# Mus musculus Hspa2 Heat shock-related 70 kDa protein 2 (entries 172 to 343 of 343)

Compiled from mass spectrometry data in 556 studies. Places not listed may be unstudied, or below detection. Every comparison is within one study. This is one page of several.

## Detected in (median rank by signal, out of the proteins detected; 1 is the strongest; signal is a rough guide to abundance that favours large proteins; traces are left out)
B cells	rank 2600 of 6000 (3 studies, 2100 to 3400)
Paneth cells (Mus musculus with Salmonella enterica)	rank 2300 of 4600 (1 study)
liver	rank 2500 of 5500 (37 studies, middle half 1100 to 3300)
RAW264.7 cells (Mus musculus with Streptococcus suis)	rank 1800 of 2800 (1 study)
Hepa 1-6 cells	rank 3000 of 7800 (1 study)
primary neurons	rank 3300 of 9200 (1 study)
bone marrow	rank 2700 of 6200 (3 studies, 57 to 3400)
B16-F10 cells	rank 3000 of 7400 (1 study)
cardiac outflow tract	rank 2800 of 6200 (1 study)
gonadal white adipocytes	rank 3100 of 7600 (1 study)
neural stem cells	rank 2800 of 6500 (2 studies, 2200 to 3500)
lung neutrophils	rank 2200 of 4000 (2 studies, 2100 to 2400)
Paneth cells	rank 2400 of 4600 (1 study)
submandibular gland	rank 2200 of 3600 (1 study)
forepaw	rank 2100 of 3500 (1 study)
sublingual gland	rank 2200 of 3900 (1 study)
rectus femoris muscle	rank 1900 of 2700 (1 study)
lens	rank 2000 of 3100 (2 studies, 2000 to 2100)
kidney	rank 2900 of 6000 (15 studies, middle half 1900 to 3200)
MEF cells	rank 2700 of 5100 (1 study)
synovial fluid cells	rank 2100 of 3100 (1 study)
γδT17 cells	rank 2900 of 6100 (1 study)
forearm bone	rank 3000 of 6400 (1 study)
preosteoclasts	rank 2800 of 5600 (1 study)
liver sinusoidal endothelial cells	rank 3100 of 6500 (1 study)
retina	rank 2600 of 4600 (8 studies, middle half 2100 to 2800)
AML12 cells	rank 2300 of 3700 (1 study)
bone marrow-derived macrophages	rank 3100 of 6400 (4 studies, 570 to 3900)
microglia	rank 2900 of 5600 (8 studies, middle half 1600 to 3600)
primary myoblasts	rank 3100 of 6000 (1 study)
pelvis	rank 3100 of 6100 (1 study)
embryonic stem cells	rank 3000 of 5700 (9 studies, middle half 350 to 3900)
BV-2 cells	rank 3400 of 7100 (2 studies, 1200 to 5500)
Hoxb8-derived macrophages	rank 2900 of 5100 (2 studies, 2600 to 3300)
femur	rank 3300 of 6200 (1 study)
back skin	rank 2500 of 3600 (1 study)
cancer-associated fibroblasts	rank 3100 of 5500 (1 study)
bEnd.3 cells	rank 3200 of 5600 (1 study)
distal colon	rank 3300 of 6000 (1 study)
preMegE bone marrow progenitors	rank 2800 of 4200 (1 study)
colon epithelium (Mus musculus with Citrobacter rodentium)	rank 3500 of 6300 (1 study)
small cell lung cancer cells	rank 3400 of 5700 (1 study)
lymph node T cells	rank 3800 of 7000 (1 study)
cytotoxic T cells	rank 3700 of 6600 (1 study)
embryo head	rank 3900 of 7400 (1 study)
iKras PDAC cells	rank 3200 of 5100 (1 study)
preCFU-E bone marrow progenitors	rank 3000 of 4400 (1 study)
proximal colon	rank 3600 of 5900 (1 study)
Hoxb8 progenitor cells	rank 3300 of 4800 (1 study)
Th17 cells	rank 3700 of 6000 (1 study)
peritoneal macrophages	rank 4000 of 6800 (1 study)
cultured microglia	rank 4200 of 7000 (1 study)
IMG microglial cells	rank 4400 of 7700 (2 studies, 4300 to 4600)
MIN6 cells	rank 4700 of 8300 (1 study)
Ba/F3 cells	rank 3900 of 5700 (1 study)
colon epithelial cells	rank 4100 of 6200 (2 studies, 2800 to 5300)
MutuDC cells	rank 4200 of 6400 (1 study)
hepatoma cells	rank 4900 of 8600 (1 study)
LM3 cells	rank 4000 of 5800 (1 study)
bone marrow inflammatory monocytes	rank 4400 of 6700 (1 study)
blood progenitor cells	rank 5000 of 8300 (1 study)
pluripotent stem cells	rank 4800 of 7000 (1 study)
hippocampal graft (Homo sapiens with Mus musculus)	rank 5300 of 7600 (1 study)

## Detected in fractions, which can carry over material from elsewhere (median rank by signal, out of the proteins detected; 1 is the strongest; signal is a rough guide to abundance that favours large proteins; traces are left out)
B16-F10 cells, extracellular vesicles	rank 6 of 1300 (1 study)
pachytene/diplotene/diakinesis spermatocytes, chromatin	rank 15 of 2000 (1 study)
Melan-A cells, extracellular vesicles	rank 10 of 830 (1 study)
testis, 80S ribosomes	rank 15 of 1400 (1 study)
striatum, synaptosomes	rank 52 of 7800 (1 study)
bone marrow, membranes	rank 150 of 8900 (1 study)
leptotene/zygotene spermatocytes, chromatin	rank 100 of 1700 (1 study)
forebrain excitatory neurons, nucleus	rank 200 of 2100 (1 study)
cerebral cortex, synaptoneurosomes	rank 410 of 8600 (1 study)
heart, mitochondria	rank 290 of 3000 (1 study)
hippocampus, synaptosomes	rank 460 of 4900 (4 studies, 74 to 1000)
hippocampus, cytosol	rank 640 of 7800 (1 study)
macrophages, ribosomes	rank 290 of 1400 (1 study)
brain, synaptoneurosomes	rank 500 of 4300 (1 study)
prostate dorsolateral lobe, extracellular matrix	rank 300 of 1200 (1 study)
hippocampus, FACS-sorted mossy fiber synaptosomes	rank 480 of 2400 (1 study)
cortical neuron neurites, neurites	rank 670 of 4500 (1 study)
C2C12 cells, cytoplasm	rank 870 of 6900 (1 study)
brain microvessels, microvascular fragments	rank 1000 of 9100 (1 study)
cerebral cortex, cytosol	rank 980 of 8200 (1 study)
brain, membranes	rank 710 of 4000 (2 studies, 320 to 1100)
cerebral cortex, synaptosomes	rank 940 of 6400 (2 studies, 600 to 1300)
brain and spinal cord, myelin	rank 810 of 4400 (1 study)
cortical neuron soma, soma	rank 940 of 5800 (1 study)
mesothelial cells, cytosol	rank 820 of 4200 (1 study)
C2C12 cells, nucleus	rank 960 of 5800 (1 study)
striatum synaptosomes, synaptosomes	rank 710 of 2500 (1 study)
brain, nucleus	rank 780 of 3100 (1 study)
bone marrow neutrophils, neutrophil extracellular traps	rank 1000 of 4600 (1 study)
bone marrow neutrophils, neutrophil extracellular traps (Mus musculus with SFTS virus)	rank 950 of 4200 (1 study)
spinal cord, insoluble fraction	rank 950 of 3800 (1 study)
heart left ventricle, soluble fraction	rank 1200 of 5500 (1 study)
astrocytes, culture medium	rank 1000 of 3400 (1 study)
embryonic stem cells, chromatin	rank 1900 of 7900 (1 study)

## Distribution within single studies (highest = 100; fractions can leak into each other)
brain 100, liver 22, kidney 21
intestinal smooth muscle 100, intestinal crypt (Paneth cell-enriched) 5, intestinal villus 3
late 2-cell embryo 100, 8-cell embryo 93, late 1-cell embryo 89, 4-cell embryo 83, down to blastocyst 38
microglia 100, cultured microglia 58, BV-2 cells 26
brain 100, kidney 49, liver 38
stomach 100, large intestine 67, small intestine 63, brain 62, down to kidney 7
septum 100, hippocampus 99, olfactory bulb 88, frontal cortex 70, down to cerebellum 43
fractions of 4T1 cells: motile vesicles 100, small extracellular vesicles 77, blebbisomes 43, 2800 g pellet 41, down to large extracellular vesicles 34

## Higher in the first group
secreted proteins in concentrated culture supernatant of mouse 9091 pancreatic cancer cells; trametinib plus nintedanib (3 days) vs untreated: 1.7x (n=3)
secreted proteins in concentrated culture supernatant of mouse 9091 pancreatic cancer cells; trametinib plus nintedanib (7 days) vs untreated: 1.9x (n=3)
primary B cells from mouse lymph nodes, activated in culture; rapamycin vs no rapamycin, both with anti-IgM + anti-CD40 + IL-4: 2.3x (n=3)
primary B cells from mouse lymph nodes; activated vs naive: 2x (n=3)
CD19+ B cells sorted from lymph nodes of adult C57BL/6 mice; LPS and IL-4 (24 h) vs naive: 1.9x (n=3)
B cells purified from lymph nodes of adult C57BL/6 mice; anti-IgM (40 h) vs naive: 1.8x (n=3)
B cells purified from lymph nodes of adult C57BL/6 mice; anti-IgM + anti-CD40 (40 h) vs naive: 1.8x (n=3)
single pre-implantation mouse embryos; FOXO inhibitor vs none, both under mTOR inhibitor for 5 days: 2.6x (n=4)
brain of C57BL/6J mice; 4 weeks vs 1 week of age: 2.5x (n=9)
cultured mouse cells with mutant ZNG1 vs cultured mouse cells with wild-type ZNG1; ZNG1 mutant vs wild type, both with Beng50: 1.7x (n=4)
immortalized bone-marrow-derived macrophages from mice; Pam3CSK4 priming then transfected Kdo2-lipid A vs untreated: 3.4x (n=3)
inguinal white adipose tissue of adult male C57BL/6J mice; high-fat diet-induced obesity vs chow-fed control: 1.6x (n=5)
mouse kidney medullary (KM) cells; ethanol vs untreated, in wild-type cells: quantified only in WT EtOH (n=3)
Lin-negative leukemia stem cells sorted from spleens of leukemic mice; Slc6a6 (TauT) knockout vs wild type: 2.2x (n=5)
liver of mice; liver-specific Lonp1 knockout vs wild type: 1.7x (n=3)
mouse embryonic fibroblast (MEF) cells; osmotic stress (sucrose 450 mosm/L, 24 h) vs control medium, both mock transfected: 1.7x (n=5)
mouse embryonic fibroblast (MEF) cells; osmotic stress (sucrose 450 mosm/L, 24 h) vs control medium, both Bpgm knockdown: 2x (n=5)
pancreas of mice; cerulein-induced acute pancreatitis vs sham: 3.7x (n=6)
sorted male germ cells from mouse testis; early pachytene vs zygotene spermatocytes: 2.1x (n=3)
sorted male germ cells from mouse testis; early diplotene vs late pachytene spermatocytes: 1.5x (n=3)
spleen of C57BL/6J mice; 4 weeks vs 1 week of age: 2.1x (n=10)

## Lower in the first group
aorta segments of adult male Apoe-/- mice; angiotensin II infusion vs saline: 2.2x (n=48)
aorta segments of adult male Ldlr-/- mice; angiotensin II infusion vs saline: 3.1x (n=48)
aorta of Ldlr-deficient mice; high-fat diet vs regular chow diet, 6 months: 2.1x (n=4)
primary B cells from mouse lymph nodes, activated in culture; LPS + IL-4 stimulation vs naive: 2.8x (n=3)
blastocysts from C57BL/6J female x PWK/PhJ male mice, cultured in vitro from 8-cell embryos vs full-grown oocytes of C57BL/6J female mice; blastocyst vs full-grown oocyte: 18x (n=2)
FACS-sorted blood progenitor cells from mice; GATA-2 -77 enhancer mutant vs wild type: 1.8x (n=3)
membrane fraction of bone marrow cells from INR leukemic mice co-cultured with bone marrow endothelial cells; Compound 27 Elovl1 inhibitor (7 days) vs vehicle: 2.7x (n=3)
sorted CD45-intermediate B220-intermediate IgM-negative pro- and pre-B cell precursors from bone marrow of mice; leukemia with heterozygous mutant IL7R vs control pro/pre-B cells: 5.6x (n=3)
sorted CD45-intermediate B220-intermediate IgM-negative pro- and pre-B cell precursors from bone marrow of mice; leukemia with homozygous mutant IL7R vs control pro/pre-B cells: 10x (n=3)
decellularized extracellular matrix of colon from mice; DSS colitis day 10 vs healthy: 2.1x (n=5)
mouse embryonic stem cells (E14TG2a) differentiated towards epiblast-like cells; 48 h of epiblast-like cell induction vs untreated: 3.2x (n=4)
forepaws of mice; RDEB vs wild type, 10 weeks old: 3.3x (n=3)
mouse embryonic stem cell-derived gastruloids; 120 h vs 0 h: 1.8x (n=3)
intestinal epithelial cells isolated from the colon of mice; wild-type Citrobacter rodentium infection vs uninfected: 2.2x (n=2)
allograft tumors of mouse melanoma cells grown in C57BL/6 mice; Ndufs4 knockout vs non-targeting control: 1.3x (n=4)
back skin of adult mice; imiquimod with vehicle gel vs vehicle gel only: 2.4x (n=6)
superior mesenteric artery of 14-week-old mice; smooth muscle-specific LRP1 knockout vs wild type: 2.1x (n=4)
testis of 11-month-old male mice; human aromatase overexpression (AROM+) vs wild type: 2.1x (n=3)
testes of adult mice; Mov10l1 conditional knockout vs littermate control: 1.9x (n=5)
testis of six-week-old male C57 mice; NHWD870 (4 mg/kg, 3 weeks) vs untreated: 1.5x (n=3)

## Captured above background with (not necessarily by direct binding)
anti-AP-2 alpha and control IgG immunoprecipitates from cerebellum of 8-week-old wild-type mice; AP-2 alpha immunoprecipitation vs control IgG immunoprecipitation: quantified only in AP-2 alpha IP (n=4)
streptavidin pull-downs from cortex of adult mice; Aldh1l1-TurboID astrocyte pull-down vs no-TurboID control pull-down: 2.5x (n=5)
affinity pull-downs from cultured mouse cells; wild-type bait pull-down vs control pull-down: quantified only in wild-type bait (n=3)
affinity pull-downs from cultured mouse cells; TUBA4A pull-down vs GFP alone: quantified only in TUBA4A bait (n=8)
anti-FLAG pull-downs from Atg7 knockout mouse embryonic fibroblasts; ATG7(2) pull-down vs empty vector pull-down: quantified only in ATG7(2) bait (n=3)
nuclear extracts of mouse embryonic stem cells incubated with beads; Klf2 pull-down vs control pull-down: quantified only in Klf2 pull-down (n=2, technical repeats)
pull-downs with avidin beads from mouse liver lysate; RACK2 pull-down vs beads without RACK2, both with 10 uM KIKIC peptide: 2.2x (n=2)
anti-HA pull-downs from mouse N2a cells stably expressing HA-FLAG-tagged proteins; HA-FLAG-CCNF pull-down vs HA-FLAG-TBC1D7 pull-down: 7.6x (n=3)

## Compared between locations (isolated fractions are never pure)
extracellular vesicles from mouse 4T1 breast cancer cells; MoVes vs large EVs: 2.5x higher (n=3)
Mus musculus; isolated brain endothelial cells vs full brain tissue: 1.8x higher (n=4)
Mus musculus synaptic membranes; cerebellum vs hippocampus, males: 2.1x lower (n=4)
Mus musculus; cerebellum vs frontal cortex: 1.7x lower (n=8)
Mus musculus; cTECs vs mTECs: 1.6x lower (n=3)
Mus musculus; dentate gyrus granule cells vs CA pyramidal cells: 2.5x higher (n=2)
Mus musculus; distal vs proximal colon epithelium: 1.6x higher (n=4)
laser-capture microdissected regions of mouse small intestine; crypt region (Paneth cell-enriched) vs smooth muscle: 16x lower (n=3)
Mus musculus; kidney vs brain: 4.9x lower (n=2)
Mus musculus; kidney vs brain: 2.1x lower (n=2)
Mus musculus; liver vs brain: 4.5x lower (n=2)
Mus musculus; liver vs brain: 2.6x lower (n=2)
Mus musculus nuclear extract; lung vs liver, ZT7: 4.6x higher (n=3)
Mus musculus nuclear extract; lung vs liver, ZT10: 4.4x higher (n=3)
Mus musculus; sorted mast cells vs total peritoneal exudate cells: 5.4x higher (n=6)
myosin-heavy-chain-immunolabeled, laser-microdissected skeletal muscle fibers from soleus and tibialis anterior of wild-type mice; type IIb vs type I fibers: 45x higher (n=15)
myosin-heavy-chain-immunolabeled, laser-microdissected skeletal muscle fibers from soleus and tibialis anterior of wild-type mice; type IIx vs type I fibers: 17x higher (n=13)
Mus musculus; epithelial cell-enriched fraction vs whole jejunum tissue: 5.8x lower (n=9)